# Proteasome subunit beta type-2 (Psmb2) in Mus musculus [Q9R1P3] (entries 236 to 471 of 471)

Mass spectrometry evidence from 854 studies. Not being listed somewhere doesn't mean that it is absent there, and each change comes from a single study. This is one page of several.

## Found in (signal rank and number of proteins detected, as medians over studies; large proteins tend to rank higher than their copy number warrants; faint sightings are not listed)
  kidney (Mus musculus with Mouse kidney parvovirus) — no. 730 of 2100 (1 study)
  B16-F10 cells — no. 1400 of 7400 (1 study)
  brain endothelial cells — no. 990 of 3700 (6 studies, 490 to 1600)
  liver-recruited macrophages — no. 1100 of 4600 (1 study)
  soleus muscle — no. 970 of 3500 (8 studies, middle half 740 to 1100)
  skin fibroblasts — no. 1200 of 5400 (1 study)
  spermatogonia — no. 1300 of 5900 (2 studies, 870 to 1700)
  forebrain — no. 1100 of 4700 (2 studies, 900 to 1400)
  visceral adipose tissue — no. 1300 of 6300 (2 studies, 1100 to 1600)
  Paneth cells (Mus musculus with Salmonella enterica) — no. 1200 of 4600 (1 study)
  intestinal epithelial cells — no. 1500 of 7300 (1 study)
  Paneth cells — no. 1200 of 4600 (1 study)
  lung neutrophils — no. 1100 of 4000 (2 studies, 820 to 1400)
  induced regulatory T cells — no. 1100 of 3800 (1 study)
  heart — no. 1100 of 3700 (32 studies, middle half 720 to 1300)
  cornea — no. 520 of 880 (1 study)
  lung adenocarcinoma cells — no. 1300 of 5500 (1 study)
  dentate gyrus granule cell layer — no. 1100 of 3700 (1 study)
  lung tumor — no. 1200 of 5000 (2 studies, 1100 to 1400)
  MIN6 cells — no. 1300 of 5600 (2 studies, 1100 to 1500)
  tenocytes — no. 1400 of 6200 (1 study)
  lymph node T cells — no. 1500 of 7000 (1 study)
  muscle — no. 1100 of 3500 (2 studies, 1000 to 1100)
  bone marrow stromal cells — no. 510 of 800 (1 study)
  metaphase II oocytes — no. 730 of 1600 (1 study)
  flexor digitorum brevis muscle — no. 740 of 1700 (1 study)
  cecum — no. 1200 of 4200 (1 study)
  Th2 cells — no. 1500 of 7200 (2 studies, 810 to 2300)
  superior mesenteric artery — no. 900 of 2400 (1 study)
  hippocampal CA pyramidal cell layer — no. 1100 of 3800 (1 study)
  small intestine epithelium — no. 1200 of 4200 (2 studies, 720 to 1700)
  B cells — no. 1500 of 6000 (3 studies, 660 to 1500)
  B16 cells — no. 1400 of 5600 (1 study)
  liver sinusoidal endothelial cells — no. 1500 of 6500 (1 study)
  quadriceps muscle — no. 1100 of 3100 (3 studies, 610 to 2500)
  1-cell embryo — no. 860 of 2000 (2 studies, 800 to 920)
  4-cell embryo — no. 870 of 2000 (3 studies, 840 to 940)
  CGR8 cells — no. 1500 of 6000 (1 study)
  back skin dermis — no. 840 of 1900 (1 study)
  cornea (Mus musculus with Homo sapiens) — no. 560 of 830 (1 study)
  inhibitory forebrain neurons — no. 1200 of 3800 (1 study)
  LSK hematopoietic stem and progenitor cells — no. 760 of 1500 (1 study)
  EpH4 cells — no. 840 of 1800 (1 study)
  Hoxb8-FL cells — no. 1000 of 2600 (1 study)
  skeletal muscle fibers — no. 820 of 1700 (2 studies, 630 to 1000)
  primary hepatocytes — no. 1400 of 4900 (2 studies, 520 to 2300)
  ventral mesencephalon — no. 780 of 1500 (1 study)
  podocytes — no. 1500 of 5500 (2 studies, 1400 to 1600)
  ML-1 cells — no. 1700 of 7000 (1 study)
  cone photoreceptors — no. 690 of 1100 (1 study)
  ear dermis — no. 910 of 2000 (1 study)
  thalamus — no. 1500 of 5200 (2 studies, 920 to 2000)
  2-cell embryo — no. 880 of 1800 (2 studies, 820 to 950)
  sublingual gland — no. 1300 of 3900 (1 study)
  ileum (Mus musculus with Schistosoma mansoni) — no. 680 of 1100 (1 study)
  kidney tubules — no. 1600 of 6100 (2 studies, 1400 to 1800)
  kidney abscess (Mus musculus with Staphylococcus aureus) — no. 970 of 2100 (1 study)
  naive CD4+ T cells — no. 1200 of 3500 (4 studies, 530 to 2700)
  cortical GFP-negative cells — no. 1200 of 3200 (1 study)
  colon epithelial cells — no. 1500 of 4700 (5 studies, 900 to 1700)
  submandibular gland — no. 1300 of 3900 (1 study)
  LLC cells — no. 1600 of 5500 (1 study)
  spinal cord — no. 1300 of 3400 (4 studies, 300 to 1500)
  reticulocytes — no. 980 of 2000 (1 study)
  thoracic aorta — no. 2000 of 7900 (1 study)
  gonadal white adipose tissue — no. 720 of 1000 (1 study)
  renal proximal tubule cells — no. 1000 of 2000 (1 study)
  cochlea — no. 800 of 1300 (1 study)
  blood myeloid cells — no. 1700 of 6000 (1 study)
  liver endothelial cells — no. 1400 of 4100 (1 study)
  type II pneumocytes — no. 920 of 1600 (1 study)
  suprachiasmatic nucleus — no. 890 of 1500 (1 study)
  colon crypt stem cells — no. 920 of 1600 (1 study)
  medial forebrain bundle — no. 890 of 1500 (1 study)
  spinal cord neural stem cells — no. 1700 of 5400 (1 study)
  RIL-175 cells — no. 1000 of 1900 (1 study)
  caudate putamen — no. 900 of 1500 (1 study)
  lung tumor-derived cells — no. 1000 of 1800 (1 study)
  Purkinje cells — no. 1200 of 2600 (1 study)
  colon absorptive progenitor cells — no. 980 of 1600 (1 study)
  ventral tegmental area — no. 1400 of 3200 (1 study)
  mesangial cells — no. 1400 of 3500 (1 study)
  motor cortex — no. 1100 of 2100 (1 study)
  colon enterocytes — no. 960 of 1500 (1 study)
  TtT/GF cells — no. 1100 of 2000 (1 study)
  glomerular endothelial cells — no. 1600 of 4000 (1 study)
  full-grown oocytes — no. 1400 of 3200 (2 studies, 880 to 2000)
  aortic arch — no. 1100 of 1900 (2 studies, 910 to 1300)
  lacrimal gland — no. 1000 of 1500 (1 study)
  urine — no. 1200 of 2000 (1 study)
  dorsal root ganglion macrophages — no. 1100 of 1900 (1 study)
  spinal cord stem cell cultures — no. 1900 of 4900 (1 study)
  forebrain excitatory neurons — no. 1900 of 4700 (1 study)
  lineage-negative bone marrow cells — no. 1800 of 4000 (1 study)
  diaphragm — no. 2200 of 6100 (1 study)
  Th17 cells — no. 2000 of 4600 (2 studies, 470 to 3400)
  embryo head — no. 2500 of 7400 (1 study)
  circle of Willis — no. 1900 of 4000 (1 study)
  E0771 cells — no. 2300 of 6000 (1 study)
  hepatocytes — no. 1900 of 3900 (5 studies, 340 to 2200)
  colon epithelium (Mus musculus with Citrobacter rodentium) — no. 2500 of 6300 (1 study)
  activated CD4+ T cells — no. 2200 of 4600 (2 studies, 1500 to 2900)
  mammary xenograft tumor (Homo sapiens with Mus musculus) — no. 3100 of 8100 (1 study)
  muscle-tendon junction — no. 2000 of 3400 (1 study)
  gastric epithelial cells — no. 2700 of 4400 (1 study)
  mini-oocytes — no. 3300 of 6000 (1 study)

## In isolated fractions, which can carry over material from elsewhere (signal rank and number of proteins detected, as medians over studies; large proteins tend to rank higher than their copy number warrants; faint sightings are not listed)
  testis, extracellular vesicles — no. 4 of 500 (1 study)
  cortical neurons, membranes — no. 13 of 1900 (1 study)
  C2C12 cells, extracellular vesicles — no. 43 of 540 (1 study)
  gonadal white adipocytes, culture medium — no. 200 of 6900 (1 study)
  cortical cultures, culture medium (Mus musculus with Human alphaherpesvirus 1) — no. 130 of 2600 (1 study)
  bone marrow neutrophils, neutrophil extracellular traps (Mus musculus with SFTS virus) — no. 180 of 4200 (1 study)
  bone marrow, cytoplasm — no. 240 of 7300 (1 study)
  bone marrow neutrophils, neutrophil extracellular traps — no. 190 of 4600 (1 study)
  cortical cultures, culture medium — no. 140 of 2500 (1 study)
  MC38 cells, culture medium — no. 130 of 1800 (1 study)
  mesothelial cells, cytosol — no. 200 of 4200 (1 study)
  macrophages, ribosomes — no. 130 of 1400 (1 study)
  C2C12 cells, nucleus — no. 260 of 5800 (1 study)
  small intestinal epithelial cells, cytosol — no. 240 of 4900 (1 study)
  small intestine, extracellular vesicles — no. 100 of 900 (1 study)
  embryonic tissues, ribosomes — no. 88 of 570 (1 study)
  hippocampus, cytosol — no. 340 of 7800 (1 study)
  brain microvessels, microvascular fragments — no. 370 of 9100 (1 study)
  neocortex, 80S ribosomes — no. 190 of 2200 (1 study)
  embryonic stem cells, nucleus — no. 260 of 4200 (1 study)
  embryonic fibroblasts, culture medium — no. 200 of 2300 (2 studies, 130 to 270)
  cerebral cortex, cytosol — no. 380 of 8200 (1 study)
  lung, extracellular vesicles — no. 270 of 2600 (1 study)
  cortical neuron soma, soma — no. 410 of 5800 (1 study)
  brain endothelial cells, extracellular vesicles — no. 390 of 4900 (1 study)
  cancer-associated fibroblasts, culture medium — no. 340 of 3400 (1 study)
  forebrain, ribosome-enriched fraction — no. 120 of 400 (1 study)
  stem cells, chromatin — no. 400 of 4300 (1 study)
  hepatic stellate cells, cytosol — no. 340 of 3100 (1 study)
  embryonic stem cells, ribosome-associated proteins — no. 170 of 730 (1 study)
  neocortex, polysomes — no. 290 of 2000 (1 study)
  Neuro-2a cells, soluble fraction — no. 240 of 1300 (1 study)
  bone marrow-derived macrophages, culture medium — no. 230 of 1200 (1 study)
  pancreatic cancer cells, culture medium — no. 360 of 2800 (1 study)
  embryonic stem cells, ribosome pellet — no. 190 of 730 (1 study)
  cortical neuron neurites, neurites — no. 480 of 4500 (1 study)
  bone marrow-derived macrophages, extracellular vesicles — no. 210 of 830 (1 study)
  testis, 80S ribosomes — no. 280 of 1400 (1 study)
  9091 pancreatic cancer cells, culture medium — no. 400 of 2700 (1 study)
  liver, membranes — no. 450 of 3500 (1 study)
  C2C12 cells, cytoplasm — no. 640 of 6900 (1 study)
  hepatocytes, culture medium — no. 290 of 1400 (1 study)
  embryonic stem cells, cytosol — no. 460 of 3300 (1 study)
  bone marrow c-Kit+ cells, culture medium — no. 260 of 1000 (1 study)
  lung, nuclear extract — no. 700 of 7400 (1 study)
  MC3T3-E1 cells, matrix vesicles — no. 330 of 1600 (1 study)
  hippocampus, synaptosomes — no. 680 of 6600 (2 studies, 350 to 1000)
  adipocytes, extracellular vesicles — no. 280 of 1000 (1 study)
  liver, cytoplasm — no. 710 of 6600 (1 study)
  liver, extracellular vesicles — no. 320 of 1400 (1 study)
  skeletal muscle, insoluble fraction — no. 390 of 1800 (1 study)
  astrocytes, culture medium — no. 540 of 3400 (1 study)
  cerebral cortex, synaptosomes — no. 830 of 8100 (1 study)
  embryonic fibroblasts, cytoplasm — no. 420 of 2000 (1 study)
  frontal cortex, synaptosomes — no. 520 of 3000 (1 study)
  liver, nuclear extract — no. 770 of 6500 (1 study)
  placenta, extracellular vesicles — no. 340 of 1200 (1 study)
  T-cell blasts, exosomes — no. 560 of 3100 (1 study)
  retina, membranes — no. 660 of 4200 (1 study)
  hippocampus, soluble fraction — no. 400 of 1500 (1 study)
  primary hepatocytes, culture medium — no. 560 of 2900 (1 study)
  skeletal muscle, soluble fraction — no. 600 of 3100 (1 study)
  small intestinal epithelial cells, membranes — no. 880 of 6400 (1 study)
  striatum, synaptosomes — no. 1000 of 7800 (1 study)
  induced regulatory T cells, cell surface — no. 620 of 2400 (1 study)
  brain, mitochondria — no. 560 of 1900 (1 study)
  brain endothelial cells, culture medium — no. 580 of 2000 (1 study)
  liver, post-nuclear supernatant — no. 850 of 3800 (1 study)
  8661 pancreatic cancer cells, culture medium — no. 720 of 2600 (1 study)
  mesothelial cells, membranes — no. 1100 of 6000 (1 study)
  MH-S cells, extracellular vesicles — no. 930 of 4300 (1 study)
  bone marrow, membranes — no. 1300 of 8500 (1 study)
  embryonic fibroblasts, membranes — no. 880 of 3700 (1 study)
  kidney, nuclear extract — no. 1200 of 7200 (1 study)
  iKras PDAC cells, OOPS organic phase — no. 790 of 2800 (1 study)
  inferior colliculus, synaptosome-enriched P2 fraction — no. 1000 of 4700 (1 study)
  T-cell blasts, T-cell immunological synaptosomes — no. 880 of 3300 (1 study)
  synaptosomes — no. 840 of 3000 (1 study)
  E0771 LM2 cells, plasma membrane — no. 920 of 3300 (1 study)
  pancreas, soluble fraction — no. 1100 of 4000 (1 study)
  hepatic stellate cells, membranes — no. 1100 of 3900 (1 study)
  heart left ventricle, soluble fraction — no. 1500 of 5500 (1 study)

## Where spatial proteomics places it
  proteasome — kidney, liver, tibialis anterior muscle, E14TG2a cells
  cytosol — RAW264.7 cells

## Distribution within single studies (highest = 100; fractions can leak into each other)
  liver 100, brain 83, kidney 53
  thymus 100, spleen 79, lung 55, kidney 31
  liver 100, brain 56, kidney 47
  heart 100, skeletal muscle 99, subcutaneous white adipose tissue 87, gonadal adipose tissue 87, down to kidney 26
  fractions of neural stem cells: cytosol 100, whole 51, nucleus 19
  fractions of 4T1 cells: 2800 g pellet 100, small extracellular vesicles 71, large extracellular vesicles 71, motile vesicles 56, down to blebbisomes 37

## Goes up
  H. pylori gavage (4 weeks) vs water gavage — serum of mice — 1.5× (n=6)
  medium from Atg7 knockout adipocytes vs medium from wild type adipocytes, both on high-fat diet — medium conditioned for 24 h by gonadal white adipose tissue adipocytes from high-fat-diet-fed mice — 1.5× (n=4)
  postnatal day 1 vs embryonic day 15.5, wild type — whole lenses of postnatal day 1 C57BL/6J mice vs whole lenses of embryonic day 15.5 C57BL/6J mice — 1.3× (n=3)
  hepatocyte-specific Atg7 knockout vs control — cytoplasmic fraction of livers from 3-month-old C57BL/6 mice — 1.7×
  hepatocyte Atg7 knockout with p62 S351A vs control — cytoplasmic fraction of livers from 3-month-old C57BL/6 mice — 1.6×
  LPS vs saline control — lung of adult male C57BL/6 mice — 1.5× (n=3)
  IgE, IL-4 and IL-33 vs untreated — cultured primary mouse mast cells — 1.5× (n=4)
  day 21 vs day 7 of osteogenic differentiation — matrix vesicles isolated from extracellular matrix of MC3T3-E1 mouse osteoblast cultures — 1.4× (n=3)
  smooth muscle-specific LRP1 knockout vs wild type — superior mesenteric artery of 14-week-old mice — 2.4× (n=4)

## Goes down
  obese vs lean mice, ultracentrifugation-isolated AdEVs — adipocyte-derived extracellular vesicles from epididymal white adipose tissue of male C57BL/6J mice, isolated by ultracentrifugation — 2.6× (n=4)
  CYLD-deficient vs wild-type, day 3 of reprogramming — mouse embryonic fibroblasts and early iPSC colonies during reprogramming with Yamanaka factors — 1.7× (n=3)
  CYLD-deficient vs wild-type, day 4 of reprogramming — mouse embryonic fibroblasts and early iPSC colonies during reprogramming with Yamanaka factors — 1.8× (n=3)
  Coxiella burnetii infection vs uninfected — extracellular vesicles from J774 mouse macrophage cultures — 1.8×
  osmotic stress (sucrose 450 mosm/L, 24 h) vs control medium, both mock transfected — mouse embryonic fibroblast (MEF) cells — 1.9× (n=5)
  osmotic stress (sucrose 450 mosm/L, 24 h) vs control medium, both Bpgm knockdown — mouse embryonic fibroblast (MEF) cells — 1.6× (n=5)
  4F mini-oocytes (day 21) vs in vivo fully grown oocytes — oocyte-like cells (mini-oocytes) induced in culture from mouse embryonic stem cells vs fully grown oocytes collected from ovaries of mice — 2.6× (n=3)
  8F mini-oocytes (day 21) vs in vivo fully grown oocytes — oocyte-like cells (mini-oocytes) induced in culture from mouse embryonic stem cells vs fully grown oocytes collected from ovaries of mice — 1.8× (n=3)
  fluvastatin pre-treatment vs none, both LPS + IL-4 in cholesterol-free medium — splenic B cells from adult C57BL/6J mice — 1.5× (n=4)

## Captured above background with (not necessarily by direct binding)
  FZD4-BioID pull-down vs GFP-BioID pull-down — streptavidin pull-downs of V5-FZD4-BioID from mouse bEnd.3 brain endothelial cells vs streptavidin pull-downs of GFP-BioID from mouse bEnd.3 brain endothelial cells — 4.7× (n=2)
  doxycycline-induced V2 complementation vs no doxycycline — BiCAP GFP-trap pull-downs of FAM134B1-Venus fragment complexes from C2C12 myotubes — 2.4× (n=4)
  FLAG-Eif4a2 PTC pull-down vs empty FLAG vector — anti-FLAG pull-downs from Eif4a2-knockout mouse embryonic stem cells — quantified only in Eif4a2 PTC (n=3)
  RACK2 pull-down vs beads without RACK2 — pull-downs with avidin beads from mouse liver lysate — 45× (n=2)
  TMEM192-3xHA anti-HA LysoIP vs untagged background, cells without human APOE — anti-HA lysosome immunoprecipitates from mouse Neuro-2a neuroblastoma cells — 8.4× (n=3)
  R3 peptide pull-down vs A3 control peptide pull-down — pull-downs with biotinylated peptides from sciatic nerve axoplasm of mice — quantified only in R3 peptide (n=3)

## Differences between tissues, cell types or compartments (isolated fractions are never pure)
  brain capillary fraction vs whole brain lysate — Mus musculus — 2.7× lower (n=4)
  cTECs vs mTECs — Mus musculus — 1.4× higher (n=3)
  kidney vs brain — Mus musculus — 1.6× lower (n=2)
  kidney vs liver, ZT4 — Mus musculus nuclear extract — 1.8× lower (n=3)
  kidney vs liver, ZT7 — Mus musculus nuclear extract — 1.6× lower (n=3)
  kidney vs liver, ZT10 — Mus musculus nuclear extract — 1.9× lower (n=3)
  liver vs brain — Mus musculus — 1.8× higher (n=2)
  lung vs kidney — Mus musculus — 1.5× higher (n=3)
  lung vs liver — Mus musculus membranes — 2.4× higher (n=3)
  nucleus vs whole cell input — mouse neural stem cells — 2.7× lower (n=4)
  nucleus vs cytosol — mouse neural stem cells — 5.5× lower (n=4)
  pDC vs cDC1 — Mus musculus — 1.5× lower (n=4)
  outer nuclear layer vs photoreceptor segments, in control mice — Mus musculus — 1.6× lower (n=6)
  TIS vs parental cell lysate — Mus musculus T-cell blasts — 2.1× lower (n=3)
  exosomes vs parental cell lysate — Mus musculus T-cell blasts — 1.7× higher (n=3)
  tendon vs central muscle — soleus muscle of mice, dissected into parts — 3.6× higher (n=4)